Title: Rattus norvegicus Cnp 2',3'-cyclic-nucleotide 3'-phosphodiesterase

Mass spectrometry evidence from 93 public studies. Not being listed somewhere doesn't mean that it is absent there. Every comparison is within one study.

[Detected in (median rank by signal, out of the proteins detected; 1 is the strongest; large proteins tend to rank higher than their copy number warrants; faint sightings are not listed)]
• spinal cord [#10 of 5500 (4 studies, 9 to 12)]
• trigeminal ganglion [#10 of 4800 (1 study)]
• lateral septum [#11 of 3800 (1 study)]
• spinal dorsal horn [#8 of 1700 (1 study)]
• cerebellar white matter [#19 of 4900 (1 study)]
• neocortex [#17 of 3300 (1 study)]
• hippocampus [#23 of 4000 (11 studies, middle half 14 to 40)]
• nucleus accumbens [#28 of 5900 (2 studies, 25 to 32)]
• frontal cortex [#34 of 5800 (2 studies, 31 to 38)]
• brain [#26 of 3200 (9 studies, middle half 8 to 35)]
• oligodendrocyte precursor cells [#36 of 3400 (1 study)]
• cerebral cortex [#42 of 3900 (1 study)]
• medial prefrontal cortex [#70 of 4500 (1 study)]
• medial amygdala [#82 of 4500 (1 study)]
• cochlea [#59 of 2000 (1 study)]
• cerebellum molecular layer [#110 of 5100 (1 study)]
• visual cortex [#160 of 1900 (1 study)]
• Sertoli cells [#380 of 4400 (1 study)]
• neurointermediate lobe of pituitary [#710 of 7400 (2 studies, 580 to 840)]
• ependymal cells [#290 of 1100 (1 study)]
• biotube graft [#380 of 1600 (1 study)]
• C6 cells [#390 of 1100 (2 studies, 220 to 570)]
• spleen [#620 of 2600 (1 study)]
• R28 cells [#1000 of 4200 (1 study)]
• RCS cells [#1100 of 3400 (1 study)]
• ovary [#940 of 2400 (1 study)]
• glomerulus [#1500 of 6200 (1 study)]
• thymus [#1300 of 3800 (1 study)]
• NR8383 cells [#1600 of 6000 (1 study)]
• cortical neurons [#1300 of 3300 (2 studies, 1200 to 1400)]
• spermatocytes [#1600 of 4300 (1 study)]
• cardiomyocytes [#1800 of 5500 (1 study)]
• cultured neuronal cells [#2000 of 6300 (1 study)]
• spermatids [#1800 of 4200 (1 study)]
• cardiac fibroblasts [#1500 of 2800 (1 study)]
• submandibular gland [#1900 of 4700 (1 study)]
• right atrium [#2200 of 5700 (1 study)]
• liver [#1800 of 3500 (8 studies, middle half 1500 to 2200)]
• left atrium [#2300 of 5600 (1 study)]
• right ventricle [#2400 of 5300 (1 study)]
• left ventricle [#2500 of 5400 (1 study)]
• cardiomyocyte-neuron co-culture [#1700 of 2500 (1 study)]
• INS-1E cells [#3400 of 10000 (1 study)]
• heart left ventricle [#2000 of 3400 (3 studies, 1800 to 2500)]
• heart [#2400 of 4600 (5 studies, 1600 to 2900)]
• bone marrow mesenchymal stromal cells [#3100 of 7300 (1 study)]
• lung [#3200 of 7600 (2 studies, 2900 to 3500)]
• INS-1 832/13 cells [#2100 of 3200 (1 study)]
• kidney tubules [#2800 of 5900 (1 study)]
• atrial cardiomyocytes [#2600 of 4400 (1 study)]
• INS-1 cells [#2900 of 5000 (1 study)]
• kidney [#3700 of 7600 (2 studies, 2600 to 4700)]
• prostate [#2700 of 3900 (1 study)]

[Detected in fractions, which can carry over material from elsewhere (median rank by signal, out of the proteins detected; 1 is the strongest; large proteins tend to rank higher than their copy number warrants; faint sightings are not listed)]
• frontal cortex, synaptosomes [#29 of 6700 (1 study)]
• hippocampus, synaptoneurosomes [#26 of 3800 (1 study)]
• hippocampus, synaptosomes [#25 of 2100 (1 study)]
• striatum, membranes [#41 of 2400 (1 study)]
• brain, synaptic vesicles [#85 of 2300 (2 studies, 76 to 94)]
• prefrontal cortex, non-synaptic mitochondria [#87 of 960 (1 study)]
• prefrontal cortex, synaptosomes [#120 of 1800 (1 study)]
• prefrontal cortex, synaptosol [#85 of 850 (1 study)]
• prefrontal cortex, cytosol [#220 of 1200 (2 studies)]
• right ventricle, mitochondria [#720 of 2500 (1 study)]
• INS-1E cells, membranes [#1800 of 9300 (1 study)]

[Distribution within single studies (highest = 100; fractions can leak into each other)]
• brain 100, spleen 2, lung 1, testis 1, down to kidney 1
• fractions of INS-1E cells: membranes 100, whole 44, nucleus 18, cytoplasm 6

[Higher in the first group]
• 3 days of differentiation vs undifferentiated myoblasts — membrane-enriched fraction of rat L6 myoblast cell line differentiated into myotubes — 1.3-fold (n=3)
• 7-day myotubes vs undifferentiated myoblasts — membrane-enriched fraction of rat L6 myoblast cell line differentiated into myotubes — 1.4-fold (n=3)
• high-dose disulfiram vs control diet — liver of adult male Sprague-Dawley rats fed a standard diet — 1.7-fold (n=8)
• Tbx18 transduction vs GFP transduction — neonatal rat ventricular myocytes in culture — 1.5-fold (n=5)
• 6 days of differentiation vs undifferentiated — primary oligodendrocyte precursor cells from neonatal rat cortex, differentiated in culture — 2.3-fold (n=2)

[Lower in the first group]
• NHE6 knockout vs wild type — hippocampus of 8.5-month-old male rats — 2.5-fold (n=7)
• ZSF1 obese HFpEF vs WKY control — liver of rats — 1.6-fold (n=5)

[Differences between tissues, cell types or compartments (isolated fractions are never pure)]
• synaptic vesicle fraction vs synaptosome fraction — Rattus norvegicus brain — 2.2-fold higher (n=3)
• brain vs liver — Rattus norvegicus — 190-fold higher (n=3)
• C6 glioma cells vs astrocytes — Rattus norvegicus — 2.5-fold higher (n=11)
• cardiac fibroblasts vs cardiomyocytes — Rattus norvegicus — 4.4-fold higher (n=3)
• defect callus with scaffold vs contralateral bone, diabetic rats, 21 days — femoral bone tissue of rats — 1.4-fold higher (n=4)
• cytoplasm vs total lysate — Rattus norvegicus INS-1E cells — 11-fold lower (n=3)
• membrane fraction vs total lysate — Rattus norvegicus INS-1E cells — 1.9-fold higher (n=3)
• nucleus vs total lysate — Rattus norvegicus INS-1E cells — 2.6-fold lower (n=3)
• kidney vs lung — Rattus norvegicus — 3.3-fold lower (n=8, technical repeats)
• liver vs brain — Rattus norvegicus — 500-fold lower (n=8, technical repeats)

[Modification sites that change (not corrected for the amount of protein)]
• S9 phosphorylation (P13233): TPA vs untreated — differentiated rat L6 myotubes — 6-fold higher (n=3)